PSEN2, Presenilin-2 in Sus scrofa [Q0MS45]

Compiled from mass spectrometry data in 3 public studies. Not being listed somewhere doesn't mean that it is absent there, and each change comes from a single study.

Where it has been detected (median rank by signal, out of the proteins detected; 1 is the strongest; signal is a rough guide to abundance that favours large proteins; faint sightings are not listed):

  pituitary gland: rank 2900 of 6400 (1 study)
  pancreatic ductal organoids: rank 4100 of 8300 (1 study)
  liver: rank 3900 of 5600 (1 study)